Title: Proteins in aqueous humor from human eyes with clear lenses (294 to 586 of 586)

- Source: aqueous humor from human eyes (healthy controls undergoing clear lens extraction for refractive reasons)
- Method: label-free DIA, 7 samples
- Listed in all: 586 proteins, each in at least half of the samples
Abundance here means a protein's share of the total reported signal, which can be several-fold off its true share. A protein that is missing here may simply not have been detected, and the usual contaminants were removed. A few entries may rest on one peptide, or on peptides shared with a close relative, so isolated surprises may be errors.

rank,gene,accession,name,abundance (ppm),detected in
294,CRYBA1,P05813,Beta-crystallin A3,84,6/7
295,FN1,P02751,Fibronectin,84,7/7
296,EPDR1,Q9UM22,Mammalian ependymin-related protein 1,84,7/7
297,SOD1,P00441,Superoxide dismutase [Cu-Zn],83,5/7
298,BLMH,Q13867,Bleomycin hydrolase,82,7/7
299,PGD,P52209,"6-phosphogluconate dehydrogenase, decarboxylating",82,7/7
300,PRG4,Q92954,Proteoglycan 4,82,6/7
301,VGF,O15240,Neurosecretory protein VGF,81,7/7
302,PKP1,Q13835,Plakophilin-1,81,4/7
303,CTNNB1,P35222,Catenin beta-1,78,7/7
304,GM2A,P17900,Ganglioside GM2 activator,78,6/7
305,CPQ,Q9Y646,Carboxypeptidase Q,77,7/7
306,S100A6,P06703,Protein S100-A6,76,6/7
307,C7,P10643,Complement component C7,76,7/7
308,HBD,P02042,Hemoglobin subunit delta,76,6/7
309,PPIA,P62937,Peptidyl-prolyl cis-trans isomerase A,75,7/7
310,CTSB,P07858,Cathepsin B,74,7/7
311,QPCT,Q16769,Glutaminyl-peptide cyclotransferase,73,7/7
312,DNASE2,O00115,Deoxyribonuclease-2-alpha,73,7/7
313,MFAP2,P55001,Microfibrillar-associated protein 2,73,7/7
314,SELENOP,P49908,Selenoprotein P,72,7/7
315,CADM2,Q8N3J6,Cell adhesion molecule 2,72,6/7
316,IGHV1-46,P01743,Immunoglobulin heavy variable 1-46,71,6/7
317,IGKJ4,A0A0A0MT69,Immunoglobulin kappa joining 4,71,7/7
318,IGLV9-49,A0A0B4J1Y8,Immunoglobulin lambda variable 9-49,71,5/7
319,H2AC11/H2AC18/H2AC6/…,P0C0S8,Histone H2A type 1,70,5/7
320,TUBB,P07437,Tubulin beta chain,70,7/7
321,IDS,P22304,Iduronate 2-sulfatase,67,7/7
322,NME1,P15531,Nucleoside diphosphate kinase A,67,7/7
323,NAGA,P17050,Alpha-N-acetylgalactosaminidase,66,6/7
324,HEXB,P07686,Beta-hexosaminidase subunit beta,66,6/7
325,CALR,P27797,Calreticulin,66,7/7
326,LAMP2,P13473,Lysosome-associated membrane glycoprotein 2,65,7/7
327,PTPRZ1,P23471,Receptor-type tyrosine-protein phosphatase zeta,65,7/7
328,LTF,P02788,Lactotransferrin,64,6/7
329,C1QA,P02745,Complement C1q subcomponent subunit A,63,7/7
330,CTBS,Q01459,Di-N-acetylchitobiase,63,7/7
331,AEBP1,Q8IUX7,Adipocyte enhancer-binding protein 1,63,7/7
332,NEGR1,Q7Z3B1,Neuronal growth regulator 1,62,7/7
333,ACTN4,O43707,Alpha-actinin-4,62,6/7
334,NTM,Q9P121,Neurotrimin,61,5/7
335,GPI,P06744,Glucose-6-phosphate isomerase,61,7/7
336,APOC1,P02654,Apolipoprotein C-I,61,6/7
337,TRAP1,Q12931,"Heat shock protein 75 kDa, mitochondrial",61,6/7
338,CNTN1,Q12860,Contactin-1,60,7/7
339,CAPG,P40121,Macrophage-capping protein,60,4/7
340,EZR,P15311,Ezrin,60,7/7
341,SERPINE3,A8MV23,Serpin E3,60,6/7
342,CSTB,P04080,Cystatin-B,60,4/7
343,PAPPA2,Q9BXP8,Pappalysin-2,60,7/7
344,GPNMB,Q14956,Transmembrane glycoprotein NMB,59,6/7
345,PON1,P27169,Serum paraoxonase/arylesterase 1,58,6/7
346,IGKV1-17,P01599,Immunoglobulin kappa variable 1-17,57,6/7
347,MYH9,P35579,Myosin-9,57,5/7
348,MAN1A1,P33908,"Mannosyl-oligosaccharide 1,2-alpha-mannosidase IA",57,6/7
349,VCAN,P13611,Versican core protein,56,7/7
350,COL1A2,P08123,Collagen alpha-2(I) chain,55,6/7
351,HSPA13,P48723,Heat shock 70 kDa protein 13,54,6/7
352,CLSTN3,Q9BQT9,Calsyntenin-3,54,6/7
353,CFL1,P23528,Cofilin-1,54,7/7
354,IGKJ1,A0A0A0MT89,Immunoglobulin kappa joining 1,53,6/7
355,MDH1,P40925,"Malate dehydrogenase, cytoplasmic",53,7/7
356,NUCB1,Q02818,Nucleobindin-1,53,7/7
357,ECM1,Q16610,Extracellular matrix protein 1,53,7/7
358,GRIA4,P48058,Glutamate receptor 4,52,7/7
359,S100A4,P26447,Protein S100-A4,52,7/7
360,NFASC,O94856,Neurofascin,51,6/7
361,CPVL,Q9H3G5,Probable serine carboxypeptidase CPVL,51,6/7
362,TUBB4B,P68371,Tubulin beta-4B chain,51,5/7
363,NRXN3,Q9Y4C0,Neurexin-3,51,6/7
364,YWHAE,P62258,14-3-3 protein epsilon,51,7/7
365,PPT1,P50897,Palmitoyl-protein thioesterase 1,50,6/7
366,SEMA3F,Q13275,Semaphorin-3F,50,6/7
367,IGFALS,P35858,Insulin-like growth factor-binding protein complex acid labile subunit,50,7/7
368,AGA,P20933,N(4)-(beta-N-acetylglucosaminyl)-L-asparaginase,49,6/7
369,IGLV2-14,P01704,Immunoglobulin lambda variable 2-14,49,6/7
370,SEMA3A,Q14563,Semaphorin-3A,49,6/7
371,PFN1,P07737,Profilin-1,48,6/7
372,CLN5,O75503,Bis(monoacylglycero)phosphate synthase CLN5,48,6/7
373,GGCT,O75223,Gamma-glutamylcyclotransferase,47,7/7
374,LCN2,P80188,Neutrophil gelatinase-associated lipocalin,47,6/7
375,LAMP1,P11279,Lysosome-associated membrane glycoprotein 1,47,6/7
376,TPM3,P06753,Tropomyosin alpha-3 chain,47,7/7
377,GGH,Q92820,Gamma-glutamyl hydrolase,47,7/7
378,HABP2,Q14520,Factor VII-activating protease,46,6/7
379,CHL1,O00533,Neural cell adhesion molecule L1-like protein,46,7/7
380,THY1,P04216,Thy-1 membrane glycoprotein,45,7/7
381,COL4A1,P02462,Collagen alpha-1(IV) chain,45,5/7
382,COL2A1,P02458,Collagen alpha-1(II) chain,45,5/7
383,IGHV3-43,A0A0B4J1X8,Immunoglobulin heavy variable 3-43,45,6/7
384,PPIB,P23284,Peptidyl-prolyl cis-trans isomerase B,45,6/7
385,EFEMP2,O95967,EGF-containing fibulin-like extracellular matrix protein 2,45,6/7
386,IGHV1-3,A0A0C4DH29,Immunoglobulin heavy variable 1-3,45,5/7
387,CADM4,Q8NFZ8,Cell adhesion molecule 4,45,5/7
388,PAPLN,O95428,Papilin,44,7/7
389,PAM,P19021,Peptidyl-glycine alpha-amidating monooxygenase,44,7/7
390,IGHV3-15,A0A0B4J1V0,Immunoglobulin heavy variable 3-15,43,6/7
391,EEF2,P13639,Elongation factor 2,43,7/7
392,BCAN,Q96GW7,Brevican core protein,43,7/7
393,PLBD2,Q8NHP8,Putative phospholipase B-like 2,43,7/7
394,PYGB,P11216,"Glycogen phosphorylase, brain form",42,6/7
395,F10,P00742,Coagulation factor X,42,6/7
396,TUBB6,Q9BUF5,Tubulin beta-6 chain,42,5/7
397,IGLV3-27,P01718,Immunoglobulin lambda variable 3-27,41,6/7
398,COL9A1,P20849,Collagen alpha-1(IX) chain,41,4/7
399,POF1B,Q8WVV4,Protein POF1B,41,4/7
400,LRG1,P02750,Leucine-rich alpha-2-glycoprotein,41,6/7
401,HSPD1,P10809,"60 kDa heat shock protein, mitochondrial",41,6/7
402,SLC25A5,P05141,ADP/ATP translocase 2,41,6/7
403,IGKJ5,A0A0A0MTA3,Immunoglobulin kappa joining 5,40,7/7
404,ATP5F1B,P06576,"ATP synthase F(1) complex subunit beta, mitochondrial",40,5/7
405,ANXA5,P08758,Annexin A5,39,7/7
406,CTSF,Q9UBX1,Cathepsin F,39,6/7
407,SCG2,P13521,Secretogranin-2,39,6/7
408,RTBDN,Q9BSG5,Retbindin,39,7/7
409,SLC1A3,P43003,Excitatory amino acid transporter 1,39,4/7
410,RNASET2,O00584,Ribonuclease T2,38,6/7
411,ADH7,P40394,All-trans-retinol dehydrogenase [NAD(+)] ADH7,38,6/7
412,GSDMA,Q96QA5,Gasdermin-A,38,5/7
413,HSP90AB1,P08238,Heat shock protein HSP 90-beta,38,4/7
414,DDR1,Q08345,Epithelial discoidin domain-containing receptor 1,37,5/7
415,NCCRP1,Q6ZVX7,F-box only protein 50,37,4/7
416,SEMA4B,Q9NPR2,Semaphorin-4B,37,7/7
417,PLOD1,Q02809,"Procollagen-lysine,2-oxoglutarate 5-dioxygenase 1",37,6/7
418,TUBA4B,Q9H853,Tubulin-like protein alpha-4B,37,5/7
419,KLKB1,P03952,Plasma kallikrein,36,6/7
420,CTSA,P10619,Lysosomal protective protein,36,6/7
421,IMPG1,Q17R60,Interphotoreceptor matrix proteoglycan 1,35,5/7
422,DSC2,Q02487,Desmocollin-2,35,5/7
423,IGHV1-2,P23083,Immunoglobulin heavy variable 1-2,34,4/7
424,OMD,Q99983,Osteomodulin,33,6/7
425,CNDP1,Q96KN2,Beta-Ala-His dipeptidase,33,7/7
426,B4GALT1,P15291,"Beta-1,4-galactosyltransferase 1",33,6/7
427,OLFML3,Q9NRN5,Olfactomedin-like protein 3,32,7/7
428,GDI2,P50395,Rab GDP dissociation inhibitor beta,32,6/7
429,FUCA1,P04066,Tissue alpha-L-fucosidase,32,7/7
430,GPM6B,Q13491,Neuronal membrane glycoprotein M6-b,32,6/7
431,IGHV3-13,P01766,Immunoglobulin heavy variable 3-13,31,6/7
432,ATP6AP2,O75787,Renin receptor,31,6/7
433,YWHAG,P61981,14-3-3 protein gamma,31,7/7
434,SFRP1,Q8N474,Secreted frizzled-related protein 1,31,6/7
435,LBP,P18428,Lipopolysaccharide-binding protein,30,6/7
436,MYL12B/MYL12A,O14950,Myosin regulatory light chain 12B,30,4/7
437,CAT,P04040,Catalase,30,6/7
438,THSD4,Q6ZMP0,Thrombospondin type-1 domain-containing protein 4,30,5/7
439,MAP3K9,P80192,Mitogen-activated protein kinase kinase kinase 9,29,4/7
440,IGHV3-38,A0A0C4DH36,Probable non-functional immunoglobulin heavy variable 3-38,29,6/7
441,APCS,P02743,Serum amyloid P-component,29,5/7
442,FSTL4,Q6MZW2,Follistatin-related protein 4,29,6/7
443,PSAT1,Q9Y617,Phosphoserine aminotransferase,29,6/7
444,S100A14,Q9HCY8,Protein S100-A14,29,4/7
445,TALDO1,P37837,Transaldolase,28,6/7
446,OAF,Q86UD1,Out at first protein homolog,28,6/7
447,COL6A3,P12111,Collagen alpha-3(VI) chain,28,5/7
448,VCP,P55072,Transitional endoplasmic reticulum ATPase,28,4/7
449,IDH1,O75874,Isocitrate dehydrogenase [NADP] cytoplasmic,27,7/7
450,GOLM1,Q8NBJ4,Golgi membrane protein 1,27,5/7
451,SCUBE1,Q8IWY4,"Signal peptide, CUB and EGF-like domain-containing protein 1",27,6/7
452,CST4,P01036,Cystatin-S,26,4/7
453,PDIA3,P30101,Protein disulfide-isomerase A3,26,6/7
454,PARK7,Q99497,Parkinson disease protein 7,26,7/7
455,RBBP9,O75884,Serine hydrolase RBBP9,26,4/7
456,PSMA1,P25786,Proteasome subunit alpha type-1,26,6/7
457,PCSK2,P16519,Neuroendocrine convertase 2,26,5/7
458,IGHV1-18,A0A0C4DH31,Immunoglobulin heavy variable 1-18,25,5/7
459,SDC4,P31431,Syndecan-4,25,5/7
460,FETUB,Q9UGM5,Fetuin-B,25,6/7
461,CDH2,P19022,Cadherin-2,25,7/7
462,CAPN1,P07384,Calpain-1 catalytic subunit,25,6/7
463,SCG5,P05408,Neuroendocrine protein 7B2,25,5/7
464,COCH,O43405,Cochlin,25,5/7
465,GALNT2,Q10471,Polypeptide N-acetylgalactosaminyltransferase 2,24,5/7
466,NRXN1,Q9ULB1,Neurexin-1,23,6/7
467,UBA1,P22314,Ubiquitin-like modifier-activating enzyme 1,23,5/7
468,ALDOC,P09972,Fructose-bisphosphate aldolase C,23,7/7
469,CNDP2,Q96KP4,Cytosolic non-specific dipeptidase,23,6/7
470,VSTM2A,Q8TAG5,V-set and transmembrane domain-containing protein 2A,22,4/7
471,F9,P00740,Coagulation factor IX,22,6/7
472,SERPINE2,P07093,Glia-derived nexin,22,5/7
473,COL4A2,P08572,Collagen alpha-2(IV) chain,22,5/7
474,LGMN,Q99538,Legumain,22,6/7
475,CLSTN2,Q9H4D0,Calsyntenin-2,21,5/7
476,IGKV1-27,A0A075B6S5,Immunoglobulin kappa variable 1-27,21,4/7
477,MANBA,O00462,Beta-mannosidase,21,6/7
478,STXBP1,P61764,Syntaxin-binding protein 1,21,4/7
479,NEU1,Q99519,Sialidase-1,21,6/7
480,ATP1A3,P13637,Sodium/potassium-transporting ATPase subunit alpha-3,21,6/7
481,CAP1,Q01518,Adenylyl cyclase-associated protein 1,21,7/7
482,SPOCK3,Q9BQ16,Testican-3,20,6/7
483,OGN,P20774,Mimecan,20,6/7
484,ENO2,P09104,Gamma-enolase,20,5/7
485,FAM3C,Q92520,Protein FAM3C,20,4/7
486,FMOD,Q06828,Fibromodulin,20,6/7
487,FBLN5,Q9UBX5,Fibulin-5,19,6/7
488,AHCY,P23526,Adenosylhomocysteinase,19,4/7
489,SORCS1,Q8WY21,VPS10 domain-containing receptor SorCS1,19,5/7
490,PRKCSH,P14314,Glucosidase 2 subunit beta,19,5/7
491,HTRA1,Q92743,Serine protease HTRA1,19,5/7
492,GOLIM4,O00461,Golgi integral membrane protein 4,19,5/7
493,TGM2,P21980,Protein-glutamine gamma-glutamyltransferase 2,19,6/7
494,SEZ6L,Q9BYH1,Seizure 6-like protein,19,5/7
495,IL6ST,P40189,Interleukin-6 receptor subunit beta,18,5/7
496,IGKV1-6,A0A0C4DH72,Immunoglobulin kappa variable 1-6,18,4/7
497,CD44,P16070,CD44 antigen,18,5/7
498,MSTN,O14793,Growth/differentiation factor 8,18,5/7
499,TNR,Q92752,Tenascin-R,18,6/7
500,SERPINB5,P36952,Serpin B5,17,4/7
501,OLFM1,Q99784,Noelin,17,5/7
502,IGLV4-60,A0A075B6I1,Immunoglobulin lambda variable 4-60,17,4/7
503,C1QTNF5,Q9BXJ0,Complement C1q tumor necrosis factor-related protein 5,16,5/7
504,LRIT1,Q9P2V4,"Leucine-rich repeat, immunoglobulin-like domain and transmembrane domain-containing protein 1",16,6/7
505,PDGFD,Q9GZP0,Platelet-derived growth factor D,16,5/7
506,SELENBP1,Q13228,Methanethiol oxidase,16,5/7
507,MST1,P26927,Hepatocyte growth factor-like protein,16,6/7
508,SERPINB1,P30740,Leukocyte elastase inhibitor,16,4/7
509,GAA,P10253,Lysosomal alpha-glucosidase,15,5/7
510,PTPRG,P23470,Receptor-type tyrosine-protein phosphatase gamma,15,5/7
511,MEGF8,Q7Z7M0,Multiple epidermal growth factor-like domains protein 8,14,5/7
512,GOT1,P17174,"Aspartate aminotransferase, cytoplasmic",14,6/7
513,PRNP,P04156,Major prion protein,14,5/7
514,PSMB6,P28072,Proteasome subunit beta type-6,14,4/7
515,CA14,Q9ULX7,Carbonic anhydrase 14,14,5/7
516,TFG,Q92734,Protein TFG,14,4/7
517,SRBD1/RNF123,Q8N5C6,S1 RNA-binding domain-containing protein 1,14,5/7
518,PLD3,Q8IV08,5'-3' exonuclease PLD3,13,5/7
519,LECT2,O14960,Leukocyte cell-derived chemotaxin-2,13,4/7
520,YWHAB,P31946,14-3-3 protein beta/alpha,13,4/7
521,CA2,P00918,Carbonic anhydrase 2,13,4/7
522,LRRC42,Q9Y546,Leucine-rich repeat-containing protein 42,13,4/7
523,IGHV2-26,A0A0B4J1V2,Immunoglobulin heavy variable 2-26,13,6/7
524,CXCL14,O95715,C-X-C motif chemokine 14,13,4/7
525,GALC,P54803,Galactocerebrosidase,13,5/7
526,EGFLAM,Q63HQ2,Pikachurin,13,4/7
527,MDK,P21741,Midkine,12,5/7
528,EIF6,P56537,Eukaryotic translation initiation factor 6,12,5/7
529,MINPP1,Q9UNW1,Multiple inositol polyphosphate phosphatase 1,12,4/7
530,IGKV2-40/IGKV2D-40,A0A087WW87,Immunoglobulin kappa variable 2-40,12,5/7
531,ISLR,O14498,Immunoglobulin superfamily containing leucine-rich repeat protein,12,6/7
532,DIPK1C,Q0P6D2,Divergent protein kinase domain 1C,11,5/7
533,CDHR1,Q96JP9,Cadherin-related family member 1,11,5/7
534,VIM,P08670,Vimentin,11,5/7
535,NID1,P14543,Nidogen-1,11,5/7
536,OLFM2,O95897,Noelin-2,11,4/7
537,BMP7,P18075,Bone morphogenetic protein 7,10,5/7
538,PLXNB2,O15031,Plexin-B2,10,5/7
539,LRP1,Q07954,Prolow-density lipoprotein receptor-related protein 1,10,5/7
540,ITIH3,Q06033,Inter-alpha-trypsin inhibitor heavy chain H3,10,4/7
541,SHBG,P04278,Sex hormone-binding globulin,10,4/7
542,CDH1,P12830,Cadherin-1,10,5/7
543,CBR1,P16152,Carbonyl reductase [NADPH] 1,9.9,4/7
544,IGHV1-45,A0A0A0MS14,Immunoglobulin heavy variable 1-45,9.7,4/7
545,NECTIN1,Q15223,Nectin-1,9.7,5/7
546,CHST9,Q7L1S5,Carbohydrate sulfotransferase 9,8.9,4/7
547,IGKJ3,A0A0A0MT96,Immunoglobulin kappa joining 3,8.8,4/7
548,LINGO1,Q96FE5,Leucine-rich repeat and immunoglobulin-like domain-containing nogo receptor-interacting protein 1,8.6,5/7
549,IGLV1-40,P01703,Immunoglobulin lambda variable 1-40,8.4,5/7
550,IGLV3-9,A0A075B6K5,Immunoglobulin lambda variable 3-9,8.4,4/7
551,SAG,P10523,S-arrestin,8.2,5/7
552,IGKV1-16,P04430,Immunoglobulin kappa variable 1-16,8,4/7
553,MFGE8,Q08431,Lactadherin,7.8,5/7
554,GSR,P00390,"Glutathione reductase, mitochondrial",7.7,4/7
555,CDON,Q4KMG0,Cell adhesion molecule-related/down-regulated by oncogenes,7.7,5/7
556,PRDX5,P30044,"Peroxiredoxin-5, mitochondrial",7.6,4/7
557,ATP1B2,P14415,Sodium/potassium-transporting ATPase subunit beta-2,7.3,5/7
558,NPTX1,Q15818,Neuronal pentraxin-1,7.3,4/7
559,AGL,P35573,Glycogen debranching enzyme,7.1,4/7
560,LMAN1,P49257,Protein ERGIC-53,7.1,4/7
561,SAA4,P35542,Serum amyloid A-4 protein,7,4/7
562,FUCA2,Q9BTY2,Plasma alpha-L-fucosidase,7,5/7
563,MGAT1,P26572,"Alpha-1,3-mannosyl-glycoprotein 2-beta-N-acetylglucosaminyltransferase",7,5/7
564,COL9A3,Q14050,Collagen alpha-3(IX) chain,6.8,4/7
565,IGHV2-70D,A0A0C4DH43,Immunoglobulin heavy variable 2-70D,6.7,4/7
566,SDC1,P18827,Syndecan-1,6.5,4/7
567,VWA1,Q6PCB0,von Willebrand factor A domain-containing protein 1,6.4,4/7
568,CTSH,P09668,Pro-cathepsin H,6.1,4/7
569,DAPK1,P53355,Death-associated protein kinase 1,5.6,4/7
570,B3GALNT1,O75752,"UDP-GalNAc:beta-1,3-N-acetylgalactosaminyltransferase 1",5.6,4/7
571,WFIKKN2,Q8TEU8,"WAP, Kazal, immunoglobulin, Kunitz and NTR domain-containing protein 2",5.6,4/7
572,NRXN2,Q9P2S2,Neurexin-2,5.5,4/7
573,JAM3,Q9BX67,Junctional adhesion molecule C,5.5,4/7
574,PLA2G15,Q8NCC3,Lysosomal phospholipase A and acyltransferase,5.5,5/7
575,APEH,P13798,Acylamino-acid-releasing enzyme,5,4/7
576,MSN,P26038,Moesin,5,4/7
577,MET,P08581,Hepatocyte growth factor receptor,4.7,4/7
578,DEFA1/DEFA3,P59665,Neutrophil defensin 1,4.1,4/7
579,VSTM2B,A6NLU5,V-set and transmembrane domain-containing protein 2B,4,4/7
580,IGLV7-43,P04211,Immunoglobulin lambda variable 7-43,3.4,5/7
581,MAN2A2,P49641,Alpha-mannosidase 2x,3.3,4/7
582,SELL,P14151,L-selectin,3.1,4/7
583,CNTN2,Q02246,Contactin-2,2.5,4/7
584,THBS1,P07996,Thrombospondin-1,1.8,4/7
585,GALNT18,Q6P9A2,Polypeptide N-acetylgalactosaminyltransferase 18,1.3,4/7
586,PRCP,P42785,Lysosomal Pro-X carboxypeptidase,1.2,4/7